Title: Plasmodium falciparum PUB domain-containing protein, putative (PF3D7_1304400)

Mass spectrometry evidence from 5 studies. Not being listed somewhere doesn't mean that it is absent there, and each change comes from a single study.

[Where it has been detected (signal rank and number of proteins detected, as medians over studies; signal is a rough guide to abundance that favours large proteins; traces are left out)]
  stage V gametocytes  no. 910 of 2300 (1 study)
  asexual blood stage (Plasmodium falciparum with Homo sapiens)  no. 1600 of 5900 (1 study)
  cultured cells (Plasmodium falciparum with Homo sapiens)  no. 1100 of 2600 (1 study)
  cultured cells  no. 1700 of 3800 (2 studies, 1200 to 2300)
  gametocytes  no. 2600 of 4300 (1 study)

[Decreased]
  DPL deletion vs wild type, day 12 [Plasmodium falciparum IGP2 gametocytes in cultured human red blood cells]: 1.5x (n=4)